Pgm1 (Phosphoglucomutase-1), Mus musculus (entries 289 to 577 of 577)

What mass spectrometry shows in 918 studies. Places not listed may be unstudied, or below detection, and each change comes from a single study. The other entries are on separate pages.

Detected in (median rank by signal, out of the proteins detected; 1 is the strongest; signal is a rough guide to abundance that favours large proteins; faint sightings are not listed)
- embryonic fibroblasts; rank 1300 of 5500 (23 studies, middle half 900 to 1500)
- naive CD8+ T cells; rank 1200 of 4700 (2 studies, 970 to 1500)
- CT26 cells; rank 840 of 2100 (1 study)
- kidney abscess (Mus musculus with Staphylococcus aureus); rank 840 of 2100 (1 study)
- dentate gyrus; rank 1100 of 3800 (2 studies, 1100 to 1200)
- cornea (Mus musculus with Homo sapiens); rank 530 of 830 (1 study)
- macrophages; rank 1400 of 5500 (2 studies, 1000 to 1700)
- AML12 cells; rank 1200 of 4100 (3 studies, 760 to 1300)
- pancreatic cancer cells; rank 1600 of 7100 (1 study)
- osteoclasts; rank 1100 of 3400 (1 study)
- glomerulus; rank 1200 of 4200 (5 studies, 610 to 3400)
- J774A.1 cells; rank 1500 of 5900 (1 study)
- bone marrow-derived dendritic cells (Mus musculus with Murine coronavirus); rank 980 of 2600 (1 study)
- Hoxb8 progenitor cells; rank 1400 of 4800 (1 study)
- muscle satellite cells; rank 1000 of 2700 (1 study)
- colon crypt stem cells; rank 790 of 1600 (1 study)
- gastruloids; rank 1400 of 5000 (1 study)
- forebrain excitatory neurons; rank 1400 of 4700 (1 study)
- peritoneal macrophages; rank 1700 of 6800 (1 study)
- liver endothelial cells; rank 1300 of 4100 (1 study)
- Neuro-2a cells; rank 1700 of 6900 (3 studies, 1400 to 3200)
- fetal liver HSPCs; rank 1300 of 3800 (1 study)
- lung adenocarcinoma cells; rank 1600 of 5500 (1 study)
- inhibitory forebrain neurons; rank 1300 of 3800 (1 study)
- bone marrow inflammatory monocytes; rank 1700 of 6700 (1 study)
- aortic root; rank 1100 of 2400 (1 study)
- Hepa 1-6 cells; rank 1700 of 6100 (2 studies, 1200 to 2200)
- pre-B cells; rank 1200 of 3100 (1 study)
- gastric epithelial cells; rank 1500 of 4400 (1 study)
- mammary xenograft tumor (Homo sapiens with Mus musculus); rank 2000 of 8100 (1 study)
- hippocampal neurons; rank 1900 of 7300 (2 studies, 880 to 3000)
- bone marrow monocytes; rank 1500 of 4100 (1 study)
- colon secretory progenitor cells; rank 770 of 1100 (1 study)
- preCFU-E bone marrow progenitors; rank 1500 of 4400 (1 study)
- primary myoblasts; rank 1600 of 5000 (2 studies, 1400 to 1900)
- small cell lung cancer cells; rank 1800 of 5700 (1 study)
- hepatoma cells; rank 2200 of 8600 (1 study)
- bone marrow-derived macrophages (Mus musculus with Mycobacterium avium); rank 1100 of 2100 (1 study)
- intestinal epithelial cells; rank 2100 of 7300 (1 study)
- small intestine epithelium; rank 1700 of 4200 (2 studies, 1600 to 1700)
- mesangial cells; rank 1500 of 3500 (1 study)
- KP-1 cells; rank 1600 of 3600 (1 study)
- superior mesenteric artery; rank 1400 of 2400 (1 study)
- embryonic cerebral cortex; rank 2200 of 6200 (2 studies, 1600 to 2900)
- CLU177 cells; rank 1800 of 4100 (1 study)
- hippocampal graft (Homo sapiens with Mus musculus); rank 2500 of 7600 (1 study)
- embryonic stem cells; rank 2100 of 5100 (22 studies, middle half 1700 to 2700)
- bone marrow pro/pre-B cells; rank 2000 of 4200 (1 study)
- Pfa1 embryonic fibroblasts; rank 1700 of 2800 (1 study)
- cardiac endothelial cells; rank 1500 of 2100 (1 study)
- colon epithelium (Mus musculus with Citrobacter rodentium); rank 2600 of 6300 (1 study)
- pluripotent stem cells; rank 2700 of 7000 (1 study)
- mIMCD3 cells; rank 2500 of 5400 (1 study)
- retinal progenitor cells; rank 2400 of 4700 (1 study)
- CGR8 cells; rank 2800 of 6000 (1 study)
- kidney medullary cells; rank 2400 of 4200 (1 study)
- mast cells; rank 3000 of 6600 (1 study)
- glomerular endothelial cells; rank 2500 of 4000 (1 study)
- intestinal crypts; rank 2700 of 4100 (1 study)

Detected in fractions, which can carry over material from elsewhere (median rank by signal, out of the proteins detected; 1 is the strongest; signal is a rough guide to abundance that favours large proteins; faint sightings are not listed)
- gastrocnemius muscle, soluble fraction; rank 15 of 4300 (1 study)
- skeletal muscle, cytosol; rank 14 of 1500 (1 study)
- skeletal muscle, soluble fraction; rank 27 of 3100 (1 study)
- liver, post-nuclear supernatant; rank 45 of 3800 (1 study)
- triceps brachii muscle, soluble fraction; rank 28 of 720 (1 study)
- liver, extracellular vesicles; rank 46 of 1400 (1 study)
- liver, cytoplasm; rank 130 of 6600 (1 study)
- heart left ventricle, soluble fraction; rank 98 of 3800 (1 study)
- Renca cells, extracellular vesicles; rank 51 of 840 (1 study)
- small intestine, extracellular vesicles; rank 53 of 900 (1 study)
- skeletal muscle, integral membranes; rank 78 of 1100 (1 study)
- hepatocytes, culture medium; rank 88 of 1400 (1 study)
- triceps brachii muscle, myofibrillar fraction; rank 53 of 460 (1 study)
- skeletal muscle, myofibrillar fraction; rank 88 of 1100 (1 study)
- TKE2 cells, extracellular vesicles; rank 100 of 1200 (1 study)
- primary hepatocytes, culture medium; rank 160 of 2900 (1 study)
- cerebral cortex, synaptoneurosomes; rank 290 of 8600 (1 study)
- skeletal muscle, insoluble fraction; rank 140 of 1800 (1 study)
- Tm1 cells, culture medium; rank 100 of 940 (1 study)
- bone marrow c-Kit+ cells, culture medium; rank 110 of 1000 (1 study)
- embryonic fibroblasts, cytoplasm; rank 160 of 2000 (1 study)
- primary myoblasts, cytoplasm; rank 220 of 3800 (1 study)
- Melan-a cells, culture medium; rank 100 of 850 (1 study)
- gonadal white adipocytes, culture medium; rank 300 of 6900 (1 study)
- mesothelial cells, cytosol; rank 270 of 4200 (1 study)
- retina outer nuclear layer, outer nuclear layer; rank 240 of 3200 (1 study)
- hippocampus, cytosol; rank 390 of 7800 (1 study)
- liver, membranes; rank 270 of 3500 (1 study)
- Melan-A cells, extracellular vesicles; rank 130 of 830 (1 study)
- brain, synaptoneurosomes; rank 320 of 4300 (1 study)
- cancer-associated fibroblasts, culture medium; rank 290 of 3400 (1 study)
- cortical cultures, culture medium (Mus musculus with Human alphaherpesvirus 1); rank 270 of 2600 (1 study)
- astrocytes, culture medium; rank 320 of 3400 (1 study)
- MIN6 cells, extracellular vesicles; rank 180 of 1100 (1 study)
- cerebral cortex, cytosol; rank 510 of 8200 (1 study)
- pancreatic cancer cells, culture medium; rank 300 of 2800 (1 study)
- brain, synaptic vesicles; rank 320 of 3100 (1 study)
- cortical cultures, culture medium; rank 290 of 2500 (1 study)
- retina photoreceptor segments, photoreceptor segments; rank 320 of 3000 (1 study)
- bone marrow-derived macrophages, culture medium; rank 210 of 1200 (1 study)
- 9091 pancreatic cancer cells, culture medium; rank 330 of 2700 (1 study)
- brown adipose tissue, mitochondria; rank 420 of 4300 (1 study)
- C2C12 cells, extracellular vesicles; rank 150 of 540 (1 study)
- 67NR cells, extracellular vesicles; rank 150 of 510 (1 study)
- cultured cancer cell lines, extracellular vesicles; rank 250 of 1400 (1 study)
- inferior colliculus, synaptosome-enriched P2 fraction; rank 480 of 4700 (1 study)
- heart, membranes; rank 440 of 3800 (2 studies, 200 to 680)
- small intestinal epithelial cells, cytosol; rank 510 of 4900 (1 study)
- RAW264.7 cells, culture medium; rank 200 of 680 (1 study)
- primary hepatocytes, insoluble fraction; rank 370 of 2200 (1 study)
- brain microvessels, microvascular fragments; rank 760 of 9100 (1 study)
- bone marrow, cytoplasm; rank 700 of 7300 (1 study)
- brain, synaptosomes; rank 360 of 1800 (1 study)
- bone marrow neutrophils, neutrophil extracellular traps (Mus musculus with SFTS virus); rank 560 of 4200 (1 study)
- synaptosomes; rank 420 of 2300 (2 studies, 390 to 440)
- reprogrammed hepatocytes, culture medium; rank 360 of 1700 (1 study)
- bone marrow neutrophils, neutrophil extracellular traps; rank 600 of 4600 (1 study)
- brain endothelial cells, extracellular vesicles; rank 620 of 4900 (1 study)
- cytotoxic T cells, culture medium; rank 290 of 1000 (1 study)
- urinary bladder, integral membranes; rank 390 of 1800 (1 study)
- striatum, synaptosomes; rank 810 of 7800 (1 study)
- cerebral cortex, synaptosomes; rank 750 of 6400 (2 studies, 620 to 880)
- hippocampus, soluble fraction; rank 360 of 1500 (1 study)
- heart, mitochondria; rank 490 of 2500 (2 studies, 460 to 520)
- brain, mitochondria; rank 520 of 2700 (2 studies, 460 to 570)
- pancreas, soluble fraction; rank 630 of 4000 (1 study)
- brain, extracellular vesicles; rank 550 of 2900 (2 studies, 290 to 820)
- brain, membranes; rank 640 of 3800 (4 studies, 140 to 660)
- hippocampus, FACS-sorted mossy fiber synaptosomes; rank 520 of 2400 (1 study)
- T-cell blasts, T-cell immunological synaptosomes; rank 610 of 3300 (1 study)
- spinal cord, insoluble fraction; rank 670 of 3800 (1 study)
- cortical neuron neurites, neurites; rank 750 of 4500 (1 study)
- MC38 cells, culture medium; rank 470 of 1800 (1 study)
- C2C12 cells, cytoplasm; rank 930 of 6900 (1 study)
- hippocampus, synaptosomes; rank 790 of 4900 (4 studies, 580 to 1000)
- T-cell blasts, exosomes; rank 660 of 3100 (1 study)
- brain endothelial cells, culture medium; rank 540 of 2000 (1 study)
- retina, membranes; rank 790 of 4200 (1 study)
- hippocampus, P2 membrane fraction; rank 670 of 2900 (1 study)
- lung, soluble fraction; rank 540 of 1900 (1 study)
- 8661 pancreatic cancer cells, culture medium; rank 640 of 2600 (1 study)
- hepatic stellate cells, cytosol; rank 720 of 3100 (1 study)
- bone marrow, membranes; rank 1200 of 8900 (1 study)
- striatum, synaptic membranes; rank 650 of 2400 (1 study)
- intestinal organoids, mitochondria; rank 700 of 2700 (1 study)
- frontal cortex, synaptosomes; rank 760 of 2800 (1 study)
- liver, mitochondria; rank 750 of 2700 (1 study)
- cortical neuron soma, soma; rank 1200 of 5800 (1 study)
- embryonic fibroblasts, membranes; rank 950 of 3700 (1 study)
- brain and spinal cord, myelin; rank 1100 of 4400 (1 study)
- liver, nuclear extract; rank 1900 of 6500 (1 study)

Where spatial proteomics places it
- cytosol; kidney, liver, tibialis anterior muscle, E14TG2a cells

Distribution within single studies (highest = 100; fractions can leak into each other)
- right ventricle 100, left ventricle 88, left atrium 48, right atrium 43
- podocytes 100, mesangial cells 74, glomerular endothelial cells 26
- skeletal muscle 100, liver 32, heart 27, cerebellum 22, down to spleen 15
- liver 100, brain 42, kidney 35
- kidney 100, spleen 65, lung 36, thymus 32
- 4-cell embryo 100, late 2-cell embryo 95, 8-cell embryo 94, MII oocytes 82, down to blastocyst 47
- liver 100, kidney 35, brain 32
- skeletal muscle 100, heart 18, gonadal adipose tissue 10, subcutaneous white adipose tissue 8, down to spleen 1
- sciatic nerve 100, dorsal spinal cord 77, dorsal root ganglion 38, paw skin 24
- fractions of neural stem cells: cytosol 100, whole 45, nucleus 4
- fractions of 4T1 cells: large extracellular vesicles 100, 2800 g pellet 93, small extracellular vesicles 86, blebbisomes 60, down to motile vesicles 39

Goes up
- day 17 vs day 11 [amniotic fluid of mouse fetuses]: 4.9-fold (n=3)
- TLR9 ligand added vs none, in wild-type B cells stimulated with anti-IgM and anti-CD40 [splenic CD23+ B cells from mice, purified and stimulated in vitro]: 2-fold (n=4)
- TLR9 ligand added vs none, in Rock1 knockout B cells stimulated with anti-IgM and anti-CD40 [splenic CD23+ B cells from mice, purified and stimulated in vitro]: 2.2-fold (n=4)
- anti-IgM + anti-CD40 + IL-4 (40 h) vs naive [B cells purified from lymph nodes of adult C57BL/6 mice]: 1.5-fold (n=3)
- 5 days after Trypanosoma brucei brucei infection vs before infection, in control Black mice [blood plasma of C57BL/6 (Black) mice]: 9-fold (n=4)
- 5 days after Trypanosoma brucei brucei infection vs before infection, in haptoglobin-knockout mice [blood plasma of haptoglobin-knockout mice]: 6-fold (n=4)
- 12 days after Trypanosoma brucei brucei infection vs before infection, in haptoglobin-knockout mice [blood plasma of haptoglobin-knockout mice]: 4.3-fold (n=3)
- LPS (24 h) vs untreated, wild type [bone marrow-derived macrophages from mice]: 1.7-fold (n=3)
- LPS (48 h) vs untreated, wild type [bone marrow-derived macrophages from mice]: 2.1-fold (n=3)
- M1 polarisation vs M0, wild-type macrophages [conditioned medium (secretome) of cultured wild-type mouse bone marrow-derived macrophages]: 1.6-fold (n=4)
- leukemia with heterozygous mutant IL7R vs control pro/pre-B cells [sorted CD45-intermediate B220-intermediate IgM-negative pro- and pre-B cell precursors from bone marrow of mice]: 2-fold (n=3)
- leukemia with homozygous mutant IL7R vs control pro/pre-B cells [sorted CD45-intermediate B220-intermediate IgM-negative pro- and pre-B cell precursors from bone marrow of mice]: 2.5-fold (n=3)
- 4 weeks vs 1 week of age [brain of C57BL/6J mice]: 1.8-fold (n=9)
- 24 h starvation vs untreated [cultured Kras-driven mouse cancer cells (PMXS vector control line)]: 1.3-fold (n=3)
- 2iL to serum/LIF for 7 days vs 2iL [mouse E14Tg2a embryonic stem cells]: 1.9-fold (n=3)
- CHIR99021 only (PD0325901 withdrawn) for 3 days vs 2iL [mouse E14Tg2a embryonic stem cells]: 2-fold (n=3)
- hypoxia (2% O2, 48 h) vs normoxia (20% O2) [mouse E14 embryonic stem cells cultured without feeders]: 4.4-fold (n=2)
- hypoxia (2% O2, 7 days) vs normoxia (20% O2) [mouse E14 embryonic stem cells cultured without feeders]: 7.2-fold (n=2)
- catalytic-mutant LSD1 (A540E/K662A) rescue vs Lsd1 knockout [mouse CCE embryonic stem cells]: 1.6-fold (n=4)
- heterozygous Chchd10 mutant knock-in vs wild type [heart tissue of mice]: 1.6-fold (n=4)
- day 4 neutrophils vs day 0 progenitors, control cells [neutrophils differentiated from mouse Hoxb8 cells for 4 days vs mouse Hoxb8 cell-derived progenitors, before differentiation]: 1.8-fold (n=3)
- differentiated enterocyte-like state (Wnt inhibition with IWP-2) vs crypt-like state (Wnt stimulation with CHIR99021) [mini-gut organoids grown from mouse Lgr5+ intestinal stem cells in Matrigel]: 3-fold (n=3)
- differentiated enterocyte-like state (Wnt inhibition with IWP-2) vs crypt-like state (Wnt stimulation with CHIR99021) [culture medium of mini-gut organoids grown from mouse Lgr5+ intestinal stem cells]: 2.6-fold (n=2)
- differentiated (Wnt inhibition, IWP-2) vs crypt-like (Wnt stimulation, CHIR99021) [mini-gut organoids grown in Matrigel from mouse Lgr5+ intestinal stem cells]: 3-fold (n=3)
- 4 weeks vs 1 week of age [kidney of C57BL/6J mice]: 1.7-fold (n=10)
- postnatal day 1 vs embryonic day 15.5, wild type [whole lenses of postnatal day 1 C57BL/6J mice vs whole lenses of embryonic day 15.5 C57BL/6J mice]: 1.3-fold (n=3)
- NPLC0393 vs no NPLC0393, both with CCl4 [liver of male C57BL/6 mice]: 1.5-fold (n=3)
- hepatocyte-specific Atg7 knockout vs control [cytoplasmic fraction of livers from 3-month-old C57BL/6 mice]: 1.6-fold
- bleomycin vs saline, in Vcan heterozygous mice [lung tissue of mice]: 2.3-fold (n=3)
- Neisseria OMVs (50 µg/mL, 24 h) vs PBS [mouse macrophages in culture]: 2.2-fold (n=3)
- APP NL-G-F knock-in vs wild type, 12 months old [CD11b-positive microglia isolated from cerebrum of mice]: 1.5-fold (n=3)
- monocytic MDSC vs TAM [purified monocytic myeloid-derived suppressor cells differentiated ex vivo from bone marrow of C57BL/6 mice vs ex vivo differentiated bone marrow-derived myeloid cells of C57BL/6 mice cultured in B16F0-MCSF conditioned medium]: 2.3-fold (n=3)
- valinomycin with oleic acid vs valinomycin alone [mouse NIH-3T3 fibroblasts]: 5.3-fold (n=3)
- anoxia vs normoxia, both in soft collagen matrix [NIH 3T3 mouse fibroblasts embedded in 3D collagen type I matrices]: 2-fold (n=3)
- anoxia vs normoxia, both in stiff collagen matrix [NIH 3T3 mouse fibroblasts embedded in 3D collagen type I matrices]: 1.7-fold (n=3)
- 4 weeks vs 1 week of age [spleen of C57BL/6J mice]: 1.6-fold (n=10)

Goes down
- high-fat diet vs regular chow diet, 6 months [aorta of Ldlr-deficient mice]: 2.1-fold (n=4)
- activated vs naive [primary B cells from mouse lymph nodes]: 1.7-fold (n=3)
- LPS and IL-4 (24 h) vs naive [CD19+ B cells sorted from lymph nodes of adult C57BL/6 mice]: 1.6-fold (n=3)
- blastocyst vs full-grown oocyte [blastocysts from C57BL/6J female x PWK/PhJ male mice, cultured in vitro from 8-cell embryos vs full-grown oocytes of C57BL/6J female mice]: 2.4-fold (n=2)
- unstable plaque vs healthy plaque-free artery [carotid artery and aortic vessel segments of ApoE-/- C57BL/6J mice on a high-fat diet after tandem stenosis surgery]: 1.5-fold (n=8)
- CD3/CD28 activation for 24 h vs non-stimulated, empty vector [primary CD4+ T cells from mice transduced with an empty vector]: 2.3-fold (n=4)
- CD3/CD28 activation for 48 h vs non-stimulated, empty vector [primary CD4+ T cells from mice transduced with an empty vector]: 2.5-fold (n=4)
- NAE1 knockout vs wild type [activated CD8+ T cells from mice]: 2.3-fold (n=4)
- CD3/CD28 stimulation for 48 h vs not stimulated, Foxk1 knockout [CD8+ T cells from wild-type mice]: 1.5-fold (n=4)
- neonatal vs normal-hearing adult [cochleae of male BALB/c mice vs cochleae of adult male BALB/c mice]: 2.3-fold (n=3)
- wild-type C. rodentium-attached cells (6 dpi) vs uninfected [EpCAM+ colonic epithelial cells sorted from distal colon of C57BL/6 mice]: 2.9-fold (n=3)
- CRM12 C. rodentium-attached cells (6 dpi) vs uninfected [EpCAM+ colonic epithelial cells sorted from distal colon of C57BL/6 mice]: 2.7-fold (n=3)
- C. rodentium-attached vs non-attached cells, CRM12 infection at 6 dpi [EpCAM+ colonic epithelial cells sorted from distal colon of C57BL/6 mice]: 1.4-fold (n=3)
- CYLD-deficient vs wild-type, day 3 of reprogramming [mouse embryonic fibroblasts and early iPSC colonies during reprogramming with Yamanaka factors]: 2.1-fold (n=3)
- CYLD-deficient vs wild-type, day 4 of reprogramming [mouse embryonic fibroblasts and early iPSC colonies during reprogramming with Yamanaka factors]: 4.1-fold (n=3)
- 24 h of epiblast-like cell induction vs untreated [mouse embryonic stem cells (E14TG2a) differentiated towards epiblast-like cells]: 1.6-fold (n=4)
- 48 h of epiblast-like cell induction vs untreated [mouse embryonic stem cells (E14TG2a) differentiated towards epiblast-like cells]: 1.7-fold (n=4)
- NOD vs B6 strain background [mouse embryonic stem cell lines cultured in 2i medium without feeders]: 1.6-fold (n=9)
- 2i + LIF medium vs serum + LIF medium [46C mouse embryonic stem cells]: 2.6-fold (n=2)
- epiblast-like cells (48 h differentiation) vs naive embryonic stem cells, both wild type [epiblast-like cells differentiated for 48 h from mouse J1 embryonic stem cells vs naive mouse J1 embryonic stem cells cultured in 2i/LIF]: 1.6-fold (n=3)
- 8 weeks high-fat diet vs 8 weeks regular chow [epididymal visceral white adipose tissue of mice]: 3.5-fold (n=5)
- 4 weeks high-fat diet then 4 weeks chow vs 8 weeks regular chow [epididymal visceral white adipose tissue of mice]: 6.4-fold (n=5)
- COX10 knockout vs wild type [gastrocnemius muscle of adult male mice]: 3.4-fold (n=3)
- 48 h vs 0 h [mouse embryonic stem cell-derived gastruloids]: 3.1-fold (n=3)
- 72 h vs 0 h [mouse embryonic stem cell-derived gastruloids]: 2.5-fold (n=3)
- Rbm20-R636Q homozygous (DCM) vs wild type, both given PBS [hearts of mice]: 1.5-fold (n=4)
- hypoxia (10% O2) 48 h vs normoxia [mouse HL-1 cardiomyocyte cells]: 1.5-fold (n=3)
- LPS (6 h) vs untreated, in MARCKS knockout cells [immortalized mouse macrophages with CRISPR MARCKS knockout]: 1.9-fold (n=3)
- LPS (24 h) vs untreated, in MARCKS knockout cells [immortalized mouse macrophages with CRISPR MARCKS knockout]: 1.7-fold (n=3)
- wild-type Citrobacter rodentium infection vs uninfected [intestinal epithelial cells isolated from the colon of mice]: 2.1-fold (n=2)
- unilateral ureteral obstruction vs sham operation [kidney of adult mice]: 2.8-fold (n=5)
- DEN-induced tumor vs saline-treated liver [mitochondria isolated from liver of adult C3H/HeJ mice]: 1.7-fold (n=8)
- CCl4 vs olive oil control [liver of male C57BL/6 mice]: 1.6-fold (n=3)
- MYC-driven hepatocellular carcinoma (MYC on) vs normal liver (MYC off) [liver of LAP-tTA/tetO-MYC mice]: 1.9-fold (n=9)
- p62 T352A knock-in vs p62 wild type, both with hepatocyte Atg7 knockout [cytoplasmic fraction of livers from 3-month-old C57BL/6 mice]: 1.7-fold
- valinomycin vs vehicle [mouse NIH-3T3 fibroblasts]: 16-fold (n=3)
- Pkp2 conditional knockout vs control [right ventricle of mice]: 1.5-fold (n=5)
- hypergravity (3 g) vs normal gravity (1 g) [soleus muscle of adult male C57BL/6J mice]: 1.6-fold (n=5)
- zygotene vs leptotene spermatocytes [sorted male germ cells from mouse testis]: 1.8-fold (n=3)

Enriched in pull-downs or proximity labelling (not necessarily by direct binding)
- FZD4-BioID pull-down vs GFP-BioID pull-down [streptavidin pull-downs of V5-FZD4-BioID from mouse bEnd.3 brain endothelial cells vs streptavidin pull-downs of GFP-BioID from mouse bEnd.3 brain endothelial cells]: 2.8-fold (n=2)
- TMEM192-3xHA anti-HA LysoIP vs untagged background, cells expressing human APOE3 [anti-HA lysosome immunoprecipitates from mouse Neuro-2a neuroblastoma cells]: 11-fold (n=3)

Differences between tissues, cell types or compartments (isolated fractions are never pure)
- MoVes vs small EVs [extracellular vesicles from mouse 4T1 breast cancer cells]: 1.9-fold lower (n=3)
- MoVes vs large EVs [extracellular vesicles from mouse 4T1 breast cancer cells]: 2.9-fold lower (n=3)
- brain capillary fraction vs whole brain lysate [Mus musculus]: 3.1-fold lower (n=4)
- isolated brain endothelial cells vs full brain tissue [Mus musculus]: 3.9-fold lower (n=4)
- cerebellum vs hippocampus, males [Mus musculus synaptic membranes]: 3.3-fold higher (n=4)
- cerebellum vs frontal cortex [Mus musculus]: 1.6-fold higher (n=8)
- GFP-positive interneurons vs GFP-negative cells, both from sham mice [Mus musculus]: 2-fold lower (n=6)
- GFP-positive interneurons vs GFP-negative cells, both sham [Mus musculus]: 2.8-fold lower (n=6)
- cTECs vs mTECs [Mus musculus]: 1.3-fold higher (n=3)
- dorsal spinal cord vs dorsal root ganglia [Mus musculus]: 2-fold higher (n=6)
- RFP-positive vs reporter-negative cells [FACS-sorted cells from mouse embryonic stem cell-derived gastruloids]: 1.7-fold higher (n=3)
- heart vs skeletal muscle [Mus musculus]: 3.5-fold lower (n=4)
- kidney vs liver, ZT10 [Mus musculus nuclear extract]: 3.4-fold lower (n=3)
- left atrium vs left ventricle [heart tissue of mice]: 1.8-fold lower (n=3)
- liver vs kidney [Mus musculus]: 1.6-fold higher (n=4)
- liver vs brain [Mus musculus]: 2.4-fold higher (n=2)
- pericentric heterochromatin vs whole nuclei, liver [Mus musculus liver]: quantified only in liver nuclei (n=3)
- liver vs brain [Mus musculus]: 3.1-fold higher (n=2)
- lung vs kidney [Mus musculus]: 3.1-fold lower (n=3)
- lung vs liver [Mus musculus membranes]: 120-fold lower (n=3)
- lung vs liver, ZT7 [Mus musculus nuclear extract]: 1.6-fold lower (n=3)
- lung vs liver, ZT10 [Mus musculus nuclear extract]: 6.7-fold lower (n=3)
- mesangial cells vs endothelial cells [Mus musculus]: 2.5-fold higher (n=5)
- nucleus vs whole cell input [mouse neural stem cells]: 11-fold lower (n=4)
- nucleus vs cytosol [mouse neural stem cells]: 24-fold lower (n=4)
- sorted mast cells vs total peritoneal exudate cells [Mus musculus]: 1.9-fold higher (n=6)
- podocytes vs endothelial cells [Mus musculus]: 3.9-fold higher (n=5)
- preCFU-E vs preMegE, both wild type [Mus musculus]: 2.4-fold lower (n=3)
- right atrium vs right ventricle [heart tissue of mice]: 2.3-fold lower (n=3)
- type IIb vs type I fibers [myosin-heavy-chain-immunolabeled, laser-microdissected skeletal muscle fibers from soleus and tibialis anterior of wild-type mice]: 5.7-fold higher (n=15)
- type IIx vs type IIb fibers [myosin-heavy-chain-immunolabeled, laser-microdissected skeletal muscle fibers from soleus and tibialis anterior of wild-type mice]: 2.2-fold lower (n=13)
- epithelial cell-enriched fraction vs whole jejunum tissue [Mus musculus]: 1.6-fold lower (n=9)
- TIS vs parental cell lysate [Mus musculus T-cell blasts]: 1.7-fold higher (n=3)
- exosomes vs parental cell lysate [Mus musculus T-cell blasts]: 2.2-fold higher (n=3)
- TIS vs parental cell lysate [Mus musculus T-cell blasts]: 1.8-fold higher (n=3)
- exosomes vs parental cell lysate [Mus musculus T-cell blasts]: 1.8-fold higher (n=3)
- thymus vs spleen [Mus musculus]: 2.3-fold lower (n=3)

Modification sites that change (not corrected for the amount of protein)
- S117 phosphorylation (Q9D0F9): insulin (100 nM, 10 min) vs no insulin, in control cells [mouse 3T3-L1 adipocytes differentiated in culture]: 2.5-fold lower (n=6)
- S117 phosphorylation (Q9D0F9): insulin (100 nM, 10 min) vs no insulin, in MPQ-treated cells [mouse 3T3-L1 adipocytes differentiated in culture]: 2.5-fold lower (n=4)
- S117 phosphorylation (Q9D0F9): insulin (100 nM, 10 min) vs no insulin, in antimycin A-treated cells [mouse 3T3-L1 adipocytes differentiated in culture]: 2-fold lower (n=4)
- S117 phosphorylation (Q9D0F9): chronic insulin vs untreated, both insulin-stimulated [mouse 3T3-L1 adipocytes differentiated in culture]: 3.3-fold higher (n=4)
- S117 phosphorylation (Q9D0F9): dexamethasone vs untreated, both unstimulated [mouse 3T3-L1 adipocytes differentiated in culture]: 1.8-fold lower (n=4)
- S117 phosphorylation (Q9D0F9): Fgfr2 lacking exon 18 fused to Bicc1 vs full-length Fgfr2 fused to Bicc1 [mouse NMuMG mammary epithelial cells stably expressing the indicated construct]: 1.6-fold higher (n=3)
- S408 phosphorylation (Q9D0F9): long-acting glucagon analogue vs vehicle, chow diet [liver of mice]: 7.8-fold higher (n=4)
- S408 phosphorylation (Q9D0F9): long-acting glucagon analogue vs vehicle, wild type on high-fat diet [liver of mice]: 5.1-fold higher (n=4)
- S505 phosphorylation (Q9D0F9): dexamethasone vs untreated, both unstimulated [mouse 3T3-L1 adipocytes differentiated in culture]: 2-fold lower (n=4)
- T115 phosphorylation (Q9D0F9): TNF vs untreated, both unstimulated [mouse 3T3-L1 adipocytes differentiated in culture]: 2-fold lower (n=4)
- T357 phosphorylation (Q9D0F9): long-acting glucagon analogue vs vehicle, chow diet [liver of mice]: 1.9-fold lower (n=4)
- T381 phosphorylation (Q9D0F9): TNF vs untreated, both insulin-stimulated [mouse 3T3-L1 adipocytes differentiated in culture]: 5.8-fold lower (n=4)
- Y476 phosphotyrosine (Q9D0F9): Fgfr2 lacking exon 18 vs full-length Fgfr2 [mouse NMuMG mammary epithelial cells stably expressing the indicated construct]: 2.5-fold higher (n=3)